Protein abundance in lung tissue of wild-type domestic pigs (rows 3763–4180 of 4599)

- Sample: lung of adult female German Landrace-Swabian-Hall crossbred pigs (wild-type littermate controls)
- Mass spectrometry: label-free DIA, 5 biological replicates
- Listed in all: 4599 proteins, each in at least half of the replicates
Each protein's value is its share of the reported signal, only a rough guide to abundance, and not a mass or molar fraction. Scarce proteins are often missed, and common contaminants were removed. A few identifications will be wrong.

gene	protein	amount (ppm)	seen_in
BAG1	BAG family molecular chaperone regulator 1	8.5	5/5
RFX1	Regulatory factor X1	8.5	4/5
ARIH2	RBR-type E3 ubiquitin transferase	8.5	5/5
PHOSPHO1	Uncharacterized protein	8.5	4/5
PHYH	Phytanoyl-CoA 2-hydroxylase	8.5	4/5
HDDC3	HD domain containing 3	8.5	5/5
TLE4	TLE family member 4, transcriptional corepressor	8.5	4/5
MAP2K4	Mitogen-activated protein kinase kinase 4	8.5	5/5
KIF1C	Kinesin family member 1C	8.4	5/5
DHX16	Pre-mRNA-splicing factor ATP-dependent RNA helicase DHX16	8.4	5/5
POGZ	Pogo transposable element derived with ZNF domain	8.4	5/5
PHAX	Phosphorylated adapter RNA export protein	8.4	5/5
USP24	Ubiquitinyl hydrolase 1	8.4	5/5
NKIRAS2	NF-kappa-B inhibitor-interacting Ras-like protein 2 isoform a	8.4	5/5
BMPR2	Receptor protein serine/threonine kinase	8.4	5/5
HSPA14	Heat shock 70 kDa protein 14	8.4	5/5
FBXO22	F-box only protein 22 isoform a	8.4	5/5
FBXL20	F-box and leucine rich repeat protein 20	8.4	5/5
ARHGAP10	Rho GTPase-activating protein 10	8.3	5/5
MCM2	DNA replication licensing factor MCM2	8.3	4/5
SIGLEC14	Uncharacterized protein	8.3	4/5
KIAA0754	Uncharacterized protein	8.3	5/5
TRAPPC10	Uncharacterized protein	8.3	5/5
SERPINE2	Serpin family E member 2	8.3	5/5
ZNRF2	Zinc and ring finger 2	8.3	5/5
WDR45	WD repeat domain phosphoinositide-interacting protein 4	8.3	5/5
TRAPPC8	Trafficking protein particle complex 8	8.2	5/5
ENO2	2-phospho-D-glycerate hydro-lyase	8.2	5/5
PLAAT3	Phospholipase A and acyltransferase 3	8.2	5/5
SPIN1	Uncharacterized protein	8.2	4/5
THBS3	Thrombospondin 3	8.2	4/5
PBDC1	Polysacc_synt_4 domain-containing protein	8.2	5/5
ARAF	Serine/threonine-protein kinase A-Raf	8.2	5/5
TGFBR2	Serine/threonine-protein kinase receptor	8.2	5/5
SF3B4	Splicing factor 3b subunit 4	8.2	5/5
VILL	Villin like	8.2	5/5
PITRM1	Pitrilysin metalloproteinase 1	8.2	3/5
EXOSC6	Exosome component 6	8.2	5/5
CBR3	Carbonyl reductase 3	8.2	5/5
NUBP2	Cytosolic Fe-S cluster assembly factor NUBP2	8.2	5/5
WDR4	tRNA (guanine-N(7)-)-methyltransferase non-catalytic subunit WDR4	8.1	4/5
BRD3	Bromodomain containing 3	8.1	5/5
SDF4	45 kDa calcium-binding protein	8.1	5/5
CALCOCO2	Calcium binding and coiled-coil domain 2	8.1	5/5
MOCS1	Molybdenum cofactor biosynthesis protein C	8.1	5/5
WDR70	WD repeat domain 70	8.1	5/5
BAG2	BAG cochaperone 2	8.1	5/5
LARP4B	La ribonucleoprotein 4B	8.1	5/5
SHPK	Sedoheptulokinase	8.1	5/5
MAPK7	Mitogen-activated protein kinase	8.1	5/5
NDUFA11	Complex I-B14.7	8.1	5/5
BET1	Bet1 golgi vesicular membrane trafficking protein	8.1	5/5
FNBP4	Formin binding protein 4	8.1	5/5
SLC27A3	Long-chain fatty acid transport protein 3 isoform 1	8	5/5
TP53BP1	TP53-binding protein 1 isoform 1	8	5/5
LBP	Lipopolysaccharide-binding protein	8	5/5
PPWD1	Peptidylprolyl isomerase domain and WD repeat-containing 1	8	5/5
MBD1	Methyl-CpG-binding domain protein 1 isoform X24	8	5/5
MTX2	Metaxin-2	8	5/5
PPIL4	Peptidyl-prolyl cis-trans isomerase	8	5/5
VCAM1	Vascular cell adhesion molecule 1	8	5/5
RETREG3	Reticulophagy regulator 3	8	5/5
SDF2L1	Uncharacterized protein	8	4/5
DTNA	Dystrobrevin	8	5/5
PPM1B	PPM-type phosphatase domain-containing protein	8	3/5
GIMAP7	AIG1-type G domain-containing protein	8	5/5
NELFE	Negative elongation factor E	8	5/5
MFSD6	Major facilitator superfamily domain-containing protein 6	8	5/5
AFAP1L1	Actin filament-associated protein 1-like 1	8	5/5
MPDZ	Multiple PDZ domain crumbs cell polarity complex component	8	5/5
SRP14	Signal recognition particle 14 kDa protein	7.9	5/5
GRSF1	G-rich RNA sequence binding factor 1	7.9	4/5
CHM	Rab proteins geranylgeranyltransferase component A	7.9	5/5
MCM7	DNA replication licensing factor MCM7	7.9	5/5
CLPB	Caseinolytic mitochondrial matrix peptidase chaperone subunit B	7.9	5/5
TIMP3	Metalloproteinase inhibitor 3	7.9	5/5
TXNIP	Thioredoxin-interacting protein	7.9	4/5
NUP188	Nucleoporin 188	7.9	5/5
HTT	Huntingtin	7.9	5/5
TJAP1	Tight junction associated protein 1	7.8	5/5
DLGAP4	DLG associated protein 4	7.8	5/5
LAGE3	Uncharacterized protein	7.8	5/5
KIF13A	Kinesin family member 13A	7.8	5/5
DOCK7	Dedicator of cytokinesis 7	7.8	5/5
D2HGDH	FAD-binding PCMH-type domain-containing protein	7.8	5/5
MAIP1	Matrix AAA peptidase interacting protein 1	7.8	5/5
MRPS22	Mitochondrial ribosomal protein S22	7.8	5/5
ASCC3	Activating signal cointegrator 1 complex subunit 3	7.8	5/5
ALDH1B1	Aldehyde dehydrogenase 1 family member B1	7.8	5/5
RTN4RL2	LRRCT domain-containing protein	7.8	5/5
LAMA2	Uncharacterized protein	7.8	4/5
LHPP	Phospholysine phosphohistidine inorganic pyrophosphate phosphatase	7.8	5/5
ZPR1	Uncharacterized protein	7.8	5/5
XAB2	XPA binding protein 2	7.8	5/5
CRBN	Protein cereblon	7.8	4/5
DLG3	Discs large MAGUK scaffold protein 3	7.8	4/5
TMEM231	Transmembrane protein 231	7.7	5/5
PPP4R3A	Protein phosphatase 4 regulatory subunit 3A	7.7	5/5
DAGLB	Diacylglycerol lipase beta	7.7	5/5
GALE	UDP-glucose 4-epimerase	7.7	5/5
HEATR5B	HEAT repeat containing 5B	7.7	5/5
TUBGCP3	Gamma-tubulin complex component	7.7	5/5
KHDRBS3	KH RNA binding domain containing, signal transduction associated 3	7.7	5/5
NTPCR	Uncharacterized protein	7.7	5/5
PNPLA6	Patatin like phospholipase domain containing 6	7.7	5/5
PPP2R5C	Serine/threonine-protein phosphatase 2A 56 kDa regulatory subunit	7.7	5/5
RALGAPB	Ral GTPase activating protein non-catalytic subunit beta	7.6	5/5
OXSM	3-oxoacyl-[acyl-carrier-protein] synthase, mitochondrial	7.6	5/5
BID	BH3-interacting domain death agonist	7.6	5/5
CRTC3	CREB regulated transcription coactivator 3	7.6	5/5
MAP4K4	Mitogen-activated protein kinase kinase kinase kinase 4	7.6	5/5
INTS11	Cleavage and polyadenylation-specific factor 3-like protein	7.6	5/5
MAB21L4	Mab-21 like 4	7.6	5/5
MSH6	DNA mismatch repair protein	7.6	5/5
KANK1	Uncharacterized protein	7.6	5/5
PLTP	BPI2 domain-containing protein	7.6	5/5
MCM4	DNA replication licensing factor MCM4	7.6	5/5
MMUT	Methylmalonyl-CoA mutase, mitochondrial	7.5	5/5
GLTP	Glycolipid transfer protein	7.5	5/5
CCDC51	Coiled-coil domain containing 51	7.5	4/5
VPS52	Vacuolar protein sorting-associated protein 52 homolog	7.5	5/5
ELOA	Elongin-A	7.5	4/5
VWA5A	von Willebrand factor A domain containing 5A	7.5	5/5
SPINT1	Serine peptidase inhibitor, Kunitz type 1	7.5	5/5
DAB2IP	DAB2 interacting protein	7.5	5/5
NIPBL	Nipped-B protein	7.5	5/5
MON2	Protein MON2 homolog	7.4	5/5
RFC2	Replication factor C subunit 2	7.4	5/5
PTPRG	Protein-tyrosine-phosphatase	7.4	5/5
TBK1	TANK binding kinase 1	7.4	5/5
NPR1	Guanylate cyclase	7.4	5/5
NDUFB5	Complex I-SGDH	7.4	4/5
ST3GAL1	CMP-N-acetylneuraminate-beta-galactosamide-alpha-2,3-sialyltransferase 1	7.4	5/5
RETSAT	All-trans-retinol 13,14-reductase	7.4	5/5
POLB	DNA polymerase	7.4	5/5
BAZ1B	Bromodomain adjacent to zinc finger domain 1B	7.3	5/5
SGPL1	Sphingosine-1-phosphate lyase 1	7.3	5/5
ARHGAP24	Rho GTPase activating protein 24	7.3	5/5
FRMD8	FERM domain containing 8	7.3	5/5
FYN	Tyrosine-protein kinase Fyn	7.3	5/5
ICOSLG	Ig-like domain-containing protein	7.3	5/5
ARMC8	Armadillo repeat-containing protein 8	7.3	5/5
DARS2	Aspartyl-tRNA synthetase 2, mitochondrial	7.3	4/5
ACSF3	Acyl-CoA synthetase family member 3	7.3	5/5
PLK4	Uncharacterized protein	7.3	5/5
TOM1L1	Target of myb1 like 1 membrane trafficking protein	7.2	5/5
MROH1	Maestro heat like repeat family member 1	7.2	5/5
SCARF2	Scavenger receptor class F member 2	7.2	5/5
CEP170B	Centrosomal protein 170B	7.2	5/5
GPX2	Glutathione peroxidase	7.2	5/5
CHMP7	Charged multivesicular body protein 7	7.2	5/5
PYCR2	Pyrroline-5-carboxylate reductase	7.2	4/5
VPS8	VPS8 subunit of CORVET complex	7.2	4/5
NMRAL1	NmrA like redox sensor 1	7.2	5/5
COQ6	Ubiquinone biosynthesis monooxygenase COQ6, mitochondrial	7.2	4/5
SCAMP1	Secretory carrier-associated membrane protein 1	7.2	5/5
NUP50	Nucleoporin 50	7.2	5/5
NR2C2AP	Nuclear receptor 2C2 associated protein	7.2	5/5
MAP4K2	Mitogen-activated protein kinase kinase kinase kinase 2	7.1	5/5
AAMP	Angio associated migratory cell protein	7.1	5/5
SP110	SP110 nuclear body protein	7.1	5/5
UGT1A6	UDPGT domain-containing protein	7.1	4/5
RAB2B	RAB2B, member RAS oncogene family	7.1	5/5
HTRA2	HtrA serine peptidase 2	7.1	5/5
ZFP91	Uncharacterized protein	7.1	4/5
ERLEC1	Endoplasmic reticulum lectin 1	7.1	5/5
COG6	Conserved oligomeric Golgi complex subunit 6	7.1	5/5
CSAD	Cysteine sulfinic acid decarboxylase	7.1	5/5
MT-ND5	NADH-ubiquinone oxidoreductase chain 5	7.1	5/5
ZC3H15	Zinc finger CCCH domain-containing protein 15	7.1	5/5
LDHD	Lactate dehydrogenase D	7.1	5/5
ARFGEF1	ADP ribosylation factor guanine nucleotide exchange factor 1	7.1	5/5
TRIP12	E3 ubiquitin-protein ligase TRIP12	7	5/5
HTRA1	Uncharacterized protein	7	5/5
SAP30BP	SAP30 binding protein	7	5/5
GIPC3	GIPC PDZ domain containing family member 3	7	5/5
RAB40B	Uncharacterized protein	7	5/5
NFS1	Cysteine desulfurase, mitochondrial	7	5/5
SCO2	Thioredoxin domain-containing protein	7	4/5
MATN4	Matrilin 4	7	4/5
TANC1	Tetratricopeptide repeat, ankyrin repeat and coiled-coil containing 1	7	5/5
BSDC1	BSD domain containing 1	7	5/5
ABLIM2	Actin binding LIM protein family member 2	7	5/5
EXOSC9	Exosome complex component RRP45	7	5/5
GPKOW	G-patch domain and KOW motifs	7	3/5
CLUH	Clustered mitochondria protein homolog	7	5/5
THOC5	THO complex 5	7	5/5
MCC	MCC regulator of WNT signaling pathway	7	5/5
RBM47	RNA-binding motif protein 47	7	5/5
PHF2	PHD finger protein 2	7	5/5
CLYBL	Citramalyl-CoA lyase	7	4/5
VPS37B	VPS37B subunit of ESCRT-I	6.9	5/5
FLRT3	Fibronectin leucine rich transmembrane protein 3	6.9	4/5
GOSR2	Uncharacterized protein	6.9	5/5
DPYD	Dihydropyrimidine dehydrogenase [NADP(+)]	6.9	5/5
GRWD1	Glutamate rich WD repeat containing 1	6.9	5/5
TEX264	Testis expressed 264, ER-phagy receptor	6.9	5/5
ARMC6	Uncharacterized protein	6.9	5/5
ZC3H11A	Zinc finger CCCH domain-containing protein 11A isoform X1	6.9	5/5
LY75	Uncharacterized protein	6.9	5/5
PTPRD	Protein-tyrosine-phosphatase	6.9	5/5
RAPH1	Uncharacterized protein	6.9	5/5
NELFCD	Negative elongation factor D	6.9	5/5
BICD1	BICD cargo adaptor 1	6.8	5/5
FN3K	Protein-ribulosamine 3-kinase	6.8	4/5
FILIP1L	Filamin A interacting protein 1 like	6.8	5/5
GOLPH3	Golgi phosphoprotein 3	6.8	5/5
FNDC3A	Fibronectin type III domain containing 3A	6.8	5/5
THOC3	THO complex 3	6.8	5/5
TP53RK	Non-specific serine/threonine protein kinase	6.8	4/5
NUP58	Nucleoporin 58	6.8	5/5
ARVCF	ARVCF delta catenin family member	6.8	5/5
UBASH3B	Ubiquitin associated and SH3 domain containing B	6.8	4/5
HMGCS1	3-hydroxy-3-methylglutaryl coenzyme A synthase	6.8	5/5
ISOC2	Isochorismatase domain containing 2	6.8	5/5
PKP2	Plakophilin 2	6.8	5/5
EDC3	Enhancer of mRNA-decapping protein 3	6.8	5/5
EFL1	Elongation factor like GTPase 1	6.8	5/5
PDK3	Protein-serine/threonine kinase	6.8	5/5
MFF	Mitochondrial fission factor	6.8	5/5
PARS2	Prolyl-tRNA synthetase	6.8	5/5
SPP2	Secreted phosphoprotein 24	6.8	5/5
LOC110261221	Cytochrome P450 2J2	6.8	4/5
MAGI3	Membrane-associated guanylate kinase inverted 3	6.8	5/5
ACAD10	Acyl-CoA dehydrogenase family member 10	6.8	5/5
MFAP1	Microfibril associated protein 1	6.8	5/5
SLC45A2	Membrane-associated transporter protein	6.7	3/5
DIDO1	Death inducer-obliterator 1	6.7	5/5
EXOSC7	Exosome complex component RRP42	6.7	5/5
RAB37	RAB37, member RAS oncogene family	6.7	5/5
NADSYN1	Glutamine-dependent NAD(+) synthetase	6.7	4/5
PEX5	Peroxisomal targeting signal 1 receptor	6.7	5/5
CDH6	Uncharacterized protein	6.7	5/5
GOLGA7	Golgin A7	6.7	5/5
SESTD1	SEC14 and spectrin domain containing 1	6.7	4/5
GGA3	Golgi associated, gamma adaptin ear containing, ARF binding protein 3	6.7	5/5
SPECC1	Sperm antigen with calponin homology and coiled-coil domains 1	6.7	5/5
PRKRA	Protein activator of interferon induced protein kinase EIF2AK2	6.7	5/5
ELP2	Elongator complex protein 2	6.6	5/5
ARHGAP12	Rho GTPase activating protein 12	6.6	5/5
USP8	Ubiquitin specific peptidase 8	6.6	5/5
GGPS1	Geranylgeranyl diphosphate synthase 1	6.6	3/5
DENND4B	DENN domain containing 4B	6.6	5/5
RALGAPA1	Ral GTPase-activating protein subunit alpha-1	6.6	5/5
P2RX7	P2X purinoceptor	6.6	4/5
CWF19L1	CWF19 like cell cycle control factor 1	6.6	5/5
LDLRAP1	Low density lipoprotein receptor adaptor protein 1	6.6	5/5
MAPKAPK2	Non-specific serine/threonine protein kinase	6.5	5/5
VPS37A	VPS37 C-terminal domain-containing protein	6.5	5/5
AKAP8	A-kinase anchoring protein 8	6.5	4/5
BTD	Biotinidase	6.5	5/5
SNX33	Sorting nexin 33	6.5	5/5
SAT2	Thialysine N-epsilon-acetyltransferase	6.5	5/5
EIF2B1	Translation initiation factor eIF-2B subunit alpha	6.5	5/5
PARD3	Par-3 family cell polarity regulator	6.5	5/5
DPH6	ATP-binding domain-containing protein 4	6.5	3/5
CSTF2T	Cleavage stimulation factor subunit 2 tau variant	6.5	4/5
HACL1	2-hydroxyacyl-CoA lyase 1	6.5	4/5
MICU1	Mitochondrial calcium uptake 1	6.5	5/5
VPS13A	Vacuolar protein sorting 13 homolog A	6.5	5/5
MTA1	Metastasis associated 1	6.5	5/5
COG4	Component of oligomeric Golgi complex 4	6.4	5/5
CTR9	CTR9 homolog, Paf1/RNA polymerase II complex component	6.4	5/5
MCMBP	Mini-chromosome maintenance complex-binding protein	6.4	4/5
THNSL2	Threonine synthase-like 2	6.4	5/5
CCDC86	Coiled-coil domain-containing protein 86	6.4	4/5
POLR1D	DNA-directed RNA polymerase I subunit D	6.4	5/5
WDFY4	WDFY family member 4	6.4	5/5
PPP1R13L	Protein phosphatase 1 regulatory subunit 13 like	6.4	4/5
ZBTB20	Zinc finger and BTB domain containing 20	6.4	5/5
SHROOM4	Shroom family member 4	6.3	5/5
CNOT9	CCR4-NOT transcription complex subunit 9	6.3	5/5
SCLY	Selenocysteine lyase	6.3	5/5
LRCH4	Leucine rich repeats and calponin homology domain containing 4	6.3	4/5
TJP3	Tight junction protein 3	6.3	5/5
CNTFR	Ciliary neurotrophic factor receptor	6.3	5/5
AARS2	Alanine--tRNA ligase	6.3	5/5
TSSC4	Protein TSSC4	6.3	5/5
HTRA4	HtrA serine peptidase 4	6.2	5/5
EGFR	Receptor protein-tyrosine kinase	6.2	5/5
CARD19	Caspase recruitment domain family member 19	6.2	4/5
CNOT11	CCR4-NOT transcription complex subunit 11	6.2	5/5
AASS	Lysine ketoglutarate reductase	6.2	3/5
ART4	NAD(P)(+)--arginine ADP-ribosyltransferase	6.2	5/5
BLOC1S4	Biogenesis of lysosomal organelles complex 1 subunit 4	6.2	5/5
TPRN	Taperin	6.2	5/5
FGD3	FYVE, RhoGEF and PH domain containing 3	6.2	4/5
ROBO1	Uncharacterized protein	6.2	5/5
SBF2	SET binding factor 2	6.2	5/5
IRAK4	Interleukin-1 receptor-associated kinase 4	6.2	5/5
NELFA	Negative elongation factor complex member A	6.2	5/5
HGH1	Protein HGH1 homolog	6.1	5/5
SGSM2	L-serine ammonia-lyase	6.1	5/5
TRPM4	Transient receptor potential cation channel subfamily M member 4	6.1	5/5
RBSN	Rabenosyn, RAB effector	6.1	5/5
COMTD1	Catechol O-methyltransferase domain-containing protein 1	6.1	5/5
HDHD2	Haloacid dehalogenase like hydrolase domain containing 2	6.1	4/5
CIC	Capicua transcriptional repressor	6.1	5/5
C6H1orf87	Chromosome 6 C1orf87 homolog	6.1	4/5
ERG	ETS transcription factor ERG	6.1	5/5
WARS2	Tryptophanyl-tRNA synthetase	6	5/5
MYCBP2	RCR-type E3 ubiquitin transferase	6	5/5
L2HGDH	L-2-hydroxyglutarate dehydrogenase	6	5/5
NF2	Neurofibromin 2	6	5/5
WAPL	WAPL cohesin release factor	6	5/5
CMTR1	E3 ubiquitin-protein ligase RNF8	6	5/5
INPP4A	Phosphatidylinositol-3,4-bisphosphate 4-phosphatase	6	5/5
RAB28	RAB28, member RAS oncogene family	6	4/5
RGS14	Regulator of G protein signaling 14	6	5/5
SH3BGR	Uncharacterized protein	6	4/5
NLRX1	NACHT domain-containing protein	6	5/5
CSF1R	Colony stimulating factor 1 receptor	6	5/5
UPF2	UPF2 regulator of nonsense mediated mRNA decay	6	5/5
UBE2J1	Ubiquitin-conjugating enzyme E2 J1	6	5/5
BYSL	Uncharacterized protein	6	5/5
TFCP2	Transcription factor CP2	5.9	5/5
SYMPK	Symplekin	5.9	4/5
GSTA4	Glutathione transferase	5.9	5/5
IGSF3	Immunoglobulin superfamily member 3	5.9	5/5
TTC7B	Tetratricopeptide repeat domain 7B	5.9	5/5
COPS7B	COP9 signalosome subunit 7B	5.9	5/5
CAPSL	Calcyphosine like	5.9	3/5
BLOC1S3	Biogenesis of lysosome-related organelles complex 1 subunit 3	5.9	4/5
SAMD9	SAM domain-containing protein	5.9	5/5
GPALPP1	GPALPP motifs-containing protein 1	5.9	5/5
RTKN	Rhotekin	5.8	4/5
RASAL3	RAS protein activator like 3	5.8	5/5
TRIAP1	Uncharacterized protein	5.8	5/5
ELAC2	ElaC homolog protein 2	5.8	4/5
GID8	GID complex subunit 8 homolog	5.8	5/5
WDFY2	WD repeat and FYVE domain containing 2	5.8	5/5
CAND2	TIP120 domain-containing protein	5.8	5/5
TEKT3	Tektin	5.7	4/5
DEGS1	Degenerative spermatocyte homolog 1	5.7	5/5
ZHX2	Zinc fingers and homeoboxes 2	5.7	5/5
STX6	Syntaxin 6	5.7	5/5
NACC1	Nucleus accumbens associated 1	5.7	4/5
NEDD4L	HECT-type E3 ubiquitin transferase	5.7	5/5
LOC396700	Tryptase beta-2 preproprotein	5.7	4/5
KDM3B	Lysine demethylase 3B	5.7	5/5
LRRK1	Non-specific serine/threonine protein kinase	5.6	4/5
AIFM2	Apoptosis inducing factor mitochondria associated 2	5.6	5/5
AKAP9	A-kinase anchoring protein 9	5.6	5/5
NFATC2IP	Nuclear factor of activated T cells 2 interacting protein	5.6	5/5
ACTR1B	Actin related protein 1B	5.6	5/5
TSGA10	Testis specific 10	5.6	4/5
VPS33B	Uncharacterized protein	5.6	4/5
UCK1	Uridine-cytidine kinase	5.6	4/5
CCDC43	Coiled-coil domain-containing protein 43	5.6	5/5
PEX14	Peroxin-14	5.6	5/5
PHF1	PHD finger protein 1	5.6	4/5
IKZF1	IKAROS family zinc finger 1	5.6	4/5
NFIC	Nuclear factor 1 C-type	5.6	4/5
CAMLG	Guided entry of tail-anchored proteins factor	5.6	4/5
LMAN2L	Lectin, mannose binding 2 like	5.6	4/5
ZEB2	Zinc finger E-box binding homeobox 2	5.5	5/5
NBN	Nibrin	5.5	5/5
PPIL2	Peptidylprolyl isomerase like 2	5.5	4/5
EXOC6B	Exocyst complex component	5.5	5/5
SLC9A6	Sodium/hydrogen exchanger	5.5	5/5
CLEC16A	C-type lectin domain containing 16A	5.5	5/5
BAK1	BCL2 antagonist/killer 1	5.5	4/5
ABHD12	2-arachidonoylglycerol hydrolase ABHD12	5.5	5/5
DMAP1	DNA methyltransferase 1-associated protein 1	5.5	4/5
SPATS2L	Spermatogenesis associated serine rich 2 like	5.5	5/5
LRCH1	Leucine rich repeats and calponin homology domain containing 1	5.5	5/5
DAAM2	Dishevelled associated activator of morphogenesis 2	5.4	5/5
MRPL40	Mitochondrial ribosomal protein L40	5.4	5/5
IWS1	Interacts with SUPT6H, CTD assembly factor 1	5.4	4/5
ARHGAP21	Rho GTPase activating protein 21	5.4	5/5
OSBPL11	Oxysterol-binding protein	5.4	5/5
BZW2	Basic leucine zipper and W2 domains 2	5.4	5/5
RAPGEF3	Rap guanine nucleotide exchange factor 3	5.4	5/5
ABCC1	ABC-type glutathione-S-conjugate transporter	5.4	5/5
KIRREL1	Kin of IRRE-like protein 1 isoform X1	5.4	5/5
DENND4C	DENN domain containing 4C	5.4	5/5
ZDHHC5	Palmitoyltransferase	5.3	4/5
MRPL41	Mitochondrial ribosomal protein L41	5.3	5/5
ELF1	E74 like ETS transcription factor 1	5.3	5/5
MED15	Mediator of RNA polymerase II transcription subunit 15	5.3	4/5
DPP8	Dipeptidyl peptidase 8	5.3	4/5
SELENOM	Sep15_SelM domain-containing protein	5.3	3/5
CBLB	E3 ubiquitin-protein ligase CBL	5.3	3/5
SPG7	SPG7 matrix AAA peptidase subunit, paraplegin	5.2	5/5
ANO1	Anoctamin	5.2	5/5
ENPP4	AP3A hydrolase	5.2	4/5
HDHD3	Haloacid dehalogenase-like hydrolase domain-containing protein 3	5.2	5/5
SERPINI1	Serpin family I member 1	5.2	4/5
PSAT1	Phosphoserine aminotransferase	5.2	3/5
ABCF3	ATP binding cassette subfamily F member 3	5.2	5/5
CDC40	Cell division cycle 40	5.2	4/5
ABCF2	Uncharacterized protein	5.2	3/5
ANGPTL2	Angiopoietin like 2	5.2	5/5
MTR	Methionine synthase	5.2	3/5
CDS2	Phosphatidate cytidylyltransferase	5.2	5/5
GIGYF2	GRB10 interacting GYF protein 2	5.2	5/5
ZFYVE19	Zinc finger FYVE-type containing 19	5.2	4/5
FGFR1OP2	FGFR1 oncogene partner 2	5.2	5/5
GTF2F1	Transcription initiation factor IIF subunit alpha	5.2	4/5
SAAL1	Uncharacterized protein	5.1	5/5
PARN	Poly(A)-specific ribonuclease PARN	5.1	5/5
DAPK3	Death associated protein kinase 3	5.1	5/5
IYD	Iodotyrosine deiodinase 1	5.1	3/5
BCCIP	BRCA2 and CDKN1A-interacting protein	5.1	5/5
FXR2	Uncharacterized protein	5.1	5/5
NADK	NAD(+) kinase	5.1	3/5
RHBDF1	Rhomboid 5 homolog 1	5.1	4/5
CEP112	Centrosomal protein 112	5.1	5/5
CRNKL1	Crooked neck pre-mRNA splicing factor 1	5.1	4/5
PELO	Protein pelota homolog	5.1	5/5
TTC7A	Tetratricopeptide repeat domain 7A	5.1	5/5
BCAS3	BCAS3 microtubule associated cell migration factor	5.1	5/5
FLT1	Fms related receptor tyrosine kinase 1	5.1	5/5
APBB2	Amyloid beta precursor protein binding family B member 2	5.1	4/5
COG1	Conserved oligomeric Golgi complex subunit 1	5.1	5/5
USP4	Ubiquitin carboxyl-terminal hydrolase	5.1	5/5
TRMT1	tRNA (guanine(26)-N(2))-dimethyltransferase	5.1	5/5
NISCH	PX domain-containing protein	5.1	5/5